## mreC (Cell shape-determining protein MreC) in Clostridioides difficile

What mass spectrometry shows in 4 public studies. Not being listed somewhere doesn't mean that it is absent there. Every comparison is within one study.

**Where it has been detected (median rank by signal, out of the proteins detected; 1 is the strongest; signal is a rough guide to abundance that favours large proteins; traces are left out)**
  cultured cells (Clostridioides difficile with Agathobacter rectalis)	#250 of 1700 (1 study)
  cultured cells	#780 of 1600 (3 studies, 180 to 800)

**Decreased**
  spores vs vegetative cells, in spores of Clostridioides difficile 630 vs vegetative cells of Clostridioides difficile 630 grown in culture: 1.6-fold (n=3)